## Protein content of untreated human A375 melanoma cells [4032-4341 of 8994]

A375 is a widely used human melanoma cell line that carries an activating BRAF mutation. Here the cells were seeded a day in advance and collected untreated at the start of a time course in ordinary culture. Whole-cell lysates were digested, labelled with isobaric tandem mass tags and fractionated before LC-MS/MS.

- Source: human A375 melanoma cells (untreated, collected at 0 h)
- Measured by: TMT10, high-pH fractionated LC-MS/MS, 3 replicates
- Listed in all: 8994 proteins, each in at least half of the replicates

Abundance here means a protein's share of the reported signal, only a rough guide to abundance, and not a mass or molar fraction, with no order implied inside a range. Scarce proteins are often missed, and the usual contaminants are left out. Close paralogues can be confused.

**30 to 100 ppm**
- AAK1 [Q2M2I8]
- ABCB7 [O75027]
- ABHD11 [Q8NFV4]
- ABHD6 [Q9BV23]
- ABLIM1 [O14639]
- ABT1 [Q9ULW3]
- ACAA1 [P09110]
- ACTR6 [Q9GZN1]
- ADPGK [Q9BRR6]
- ALG5 [Q9Y673]
- ANAPC4 [Q9UJX5]
- ANO10 [Q9NW15]
- APC [P25054]
- APOBEC3G [Q9HC16]
- ARB2A [Q8WUF8]
- ARL8A [Q96BM9]
- ARMCX3 [Q9UH62]
- ARPIN [Q7Z6K5]
- ARPP19 [P56211]
- ASAP2 [O43150]
- ASCC1 [Q8N9N2]
- ASL [P04424]
- ATP11B [Q9Y2G3]
- ATP5F1D [P30049]
- ATP6V1G1 [O75348]
- ATP7B [P35670]
- ATRIP [Q8WXE1]
- BCL10 [O95999]
- BCL7A [Q4VC05]
- BECN1 [Q14457]
- BID [P55957]
- BIRC5 [O15392]
- BLTP3B [A0JNW5]
- BRCC3 [P46736]
- BRD7 [Q9NPI1]
- C2CD5 [Q86YS7]
- CDC45 [O75419]
- CEBPZOS [A8MTT3]
- CENPB [P07199]
- CEP44 [Q9C0F1]
- CEP85 [Q6P2H3]
- CFAP20 [Q9Y6A4]
- CLSTN1 [O94985]
- COG8 [Q96MW5]
- COL6A1 [P12109]
- COMMD7 [Q86VX2]
- COPZ1 [P61923]
- COQ8B [Q96D53]
- COX20 [Q5RI15]
- CPNE8 [Q86YQ8]
- CPS1 [P31327]
- CSTB [P04080]
- DAPK3 [O43293]
- DCUN1D1 [Q96GG9]
- DCUN1D4 [Q92564]
- DHCR7 [Q9UBM7]
- DHX34 [Q14147]
- DLG5 [Q8TDM6]
- DNAAF10 [Q96MX6]
- DNAJB12 [Q9NXW2]
- DNAJC1 [Q96KC8]
- DNAJC16 [Q9Y2G8]
- DOHH [Q9BU89]
- DUSP3 [P51452]
- DUSP4 [Q13115]
- DYNLRB1/DYNLRB2 [Q9NP97]
- EHHADH [Q08426]
- EIF1AD [Q8N9N8]
- EMC2 [Q15006]
- ENG [P17813]
- EPHB3 [P54753]
- ERCC5 [P28715]
- ERO1B [Q86YB8]
- EVPL [Q92817]
- EXT2 [Q93063]
- FBXO28 [Q9NVF7]
- FBXO30 [Q8TB52]
- FDX1 [P10109]
- FEM1B [Q9UK73]
- FUCA2 [Q9BTY2]
- FXN [Q16595]
- FYTTD1 [Q96QD9]
- GAA [P10253]
- GAN [Q9H2C0]
- GDAP1 [Q8TB36]
- GGA2 [Q9UJY4]
- GGA3 [Q9NZ52]
- GHITM [Q9H3K2]
- GID8 [Q9NWU2]
- GMEB1 [Q9Y692]
- GMEB2 [Q9UKD1]
- GPAA1 [O43292]
- GPATCH1 [Q9BRR8]
- GPR107 [Q5VW38]
- GPSM1 [Q86YR5]
- GTF2A2 [P52657]
- GTF2H1 [P32780]
- GTF2H4 [Q92759]
- HACD2 [Q6Y1H2]
- HAUS2 [Q9NVX0]
- HAUS8 [Q9BT25]
- HDAC3 [O15379]
- HDHD2 [Q9H0R4]
- HLA-DPA1 [P20036]
- HLA-DQB1 [P01920]
- HMG20A [Q9NP66]
- IAH1 [Q2TAA2]
- IFT56 [A0AVF1]
- IMPACT [Q9P2X3]
- INTS5 [Q6P9B9]
- IPO13 [O94829]
- ISYNA1 [Q9NPH2]
- ITGB6 [P18564]
- KATNA1 [O75449]
- KCMF1 [Q9P0J7]
- KCTD5 [Q9NXV2]
- KIAA1671 [Q9BY89]
- KIF16B [Q96L93]
- KIF1C [O43896]
- KIFAP3 [Q92845]
- L1CAM [P32004]
- LAMTOR1 [Q6IAA8]
- LCMT2 [O60294]
- LIMK2 [P53671]
- LIPA [P38571]
- LPIN2 [Q92539]
- LRCH3 [Q96II8]
- LSM7 [Q9UK45]
- LSS [P48449]
- MAGED1 [Q9Y5V3]
- MAN1A1 [P33908]
- MAP2K6 [P52564]
- MARS2 [Q96GW9]
- MCU [Q8NE86]
- MED22 [Q15528]
- MED4 [Q9NPJ6]
- MED6 [O75586]
- METTL1 [Q9UBP6]
- METTL16 [Q86W50]
- MIB1 [Q86YT6]
- MMUT [P22033]
- MPST [P25325]
- MRM1 [Q6IN84]
- MRPL28 [Q13084]
- MRPL43 [Q8N983]
- MRPS15 [P82914]
- MRPS24 [Q96EL2]
- MTCH1 [Q9NZJ7]
- NABP2 [Q9BQ15]
- NCAPH2 [Q6IBW4]
- NCEH1 [Q6PIU2]
- NDUFA13 [Q9P0J0]
- NDUFA6 [P56556]
- NDUFS8 [O00217]
- NFIC [P08651]
- NKAP [Q8N5F7]
- NMRAL1 [Q9HBL8]
- NSD3 [Q9BZ95]
- NSL1 [Q96IY1]
- NSUN6 [Q8TEA1]
- NT5C [Q8TCD5]
- NUCB2 [P80303]
- NUDCD2 [Q8WVJ2]
- NUDT16L1 [Q9BRJ7]
- NUDT2 [P50583]
- NUP42 [O15504]
- ORC1 [Q13415]
- ORC4 [O43929]
- OXSM [Q9NWU1]
- P3H3 [Q8IVL6]
- PACS1 [Q6VY07]
- PARP2 [Q9UGN5]
- PARPBP [Q9NWS1]
- PCBP4 [P57723]
- PCIF1 [Q9H4Z3]
- PDCL [Q13371]
- PHF20L1 [A8MW92]
- PIK3CA [P42336]
- PIP4K2B [P78356]
- PISD [Q9UG56]
- POGK [Q9P215]
- POLR3G [O15318]
- POMP [Q9Y244]
- POP4 [O95707]
- POU2F1 [P14859]
- PPP2R5C [Q13362]
- PPP4C [P60510]
- PPP4R3B [Q5MIZ7]
- PRAG1 [Q86YV5]
- PREB [Q9HCU5]
- PRPF39 [Q86UA1]
- PSMB8 [P28062]
- PTGR3 [Q8N4Q0]
- PUS3 [Q9BZE2]
- PYCR3 [Q53H96]
- RAB22A [Q9UL26]
- RAB32 [Q13637]
- RAB5A [P20339]
- RABL2B/RABL2A [Q9UNT1]
- RAD51AP1 [Q96B01]
- RALGAPB [Q86X10]
- RAPGEF2 [Q9Y4G8]
- RASA2 [Q15283]
- RBM45 [Q8IUH3]
- RFK [Q969G6]
- RGS10 [O43665]
- RHOF [Q9HBH0]
- RIC8B [Q9NVN3]
- RNASEL [Q05823]
- RPAIN [Q86UA6]
- RPAP2 [Q8IXW5]
- RPLP1 [P05386]
- RPP14 [O95059]
- RPS19BP1 [Q86WX3]
- RPS6KA5 [O75582]
- RPUSD3 [Q6P087]
- RPUSD4 [Q96CM3]
- RSBN1 [Q5VWQ0]
- RTKN [Q9BST9]
- SAMD1 [Q6SPF0]
- SASS6 [Q6UVJ0]
- SDF2L1 [Q9HCN8]
- SEL1L3 [Q68CR1]
- SERPINA3 [P01011]
- SETD1A [O15047]
- SGF29 [Q96ES7]
- SH3GLB1 [Q9Y371]
- SHOC2 [Q9UQ13]
- SIN3B [O75182]
- SIRT5 [Q9NXA8]
- SLC30A9 [Q6PML9]
- SLC35A4 [L0R6Q1]
- SLC39A14 [Q15043]
- SMAP1 [Q8IYB5]
- SMG5 [Q9UPR3]
- SMIM12 [Q96EX1]
- SNUPN [O95149]
- SORBS2 [O94875]
- SPAG1 [Q07617]
- SPC25 [Q9HBM1]
- SPRY4 [Q9C004]
- SRA1 [Q9HD15]
- SSR1 [P43307]
- STAT5B [P51692]
- STEEP1 [Q9H5V9]
- STIM1 [Q13586]
- STK4 [Q13043]
- STX18 [Q9P2W9]
- SURF1 [Q15526]
- SYF2 [O95926]
- SYNJ1 [O43426]
- SYNJ2 [O15056]
- TADA3 [O75528]
- TANC1 [Q9C0D5]
- TBC1D10B [Q4KMP7]
- TBP/TBPL2 [P20226]
- TCEAL4 [Q96EI5]
- TCF12 [Q99081]
- TCF7L2 [Q9NQB0]
- TDG [Q13569]
- TGFBI [Q15582]
- TIA1 [P31483]
- TLK2 [Q86UE8]
- TMEM131 [Q92545]
- TMEM209 [Q96SK2]
- TMEM263 [Q8WUH6]
- TOM1L2 [Q6ZVM7]
- TONSL [Q96HA7]
- TRAF7 [Q6Q0C0]
- TRAFD1 [O14545]
- TRAPPC5 [Q8IUR0]
- TRAPPC9 [Q96Q05]
- TRIM72 [Q6ZMU5]
- TRMT11 [Q7Z4G4]
- TRMT61A [Q96FX7]
- TRMU [O75648]
- TRUB1 [Q8WWH5]
- TSPAN13 [O95857]
- TSPYL1 [Q9H0U9]
- TSSC4 [Q9Y5U2]
- TUT4 [Q5TAX3]
- TXNL4A [P83876]
- TYW1/TYW1B [Q9NV66]
- UBE2R2 [Q712K3]
- UBR3 [Q6ZT12]
- UGT8 [Q16880]
- URI1 [O94763]
- USP1 [O94782]
- USP13 [Q92995]
- USP33 [Q8TEY7]
- UVRAG [Q9P2Y5]
- VPS37B [Q9H9H4]
- VRK2 [Q86Y07]
- WBP4 [O75554]
- WDR4 [P57081]
- WDR62 [O43379]
- WDR91 [A4D1P6]
- WNT5A [P41221]
- XIAP [P98170]
- YEATS4 [O95619]
- YES1 [P07947]
- ZCCHC17 [Q9NP64]
- ZCRB1 [Q8TBF4]
- ZMYM1 [Q5SVZ6]
- ZNF148 [Q9UQR1]
- ZNF24 [P17028]
- ZNF687 [Q8N1G0]
- ZNF724/ZNF98 [A8MTY0]
- ZNHIT2 [Q9UHR6]
- ZWINT [O95229]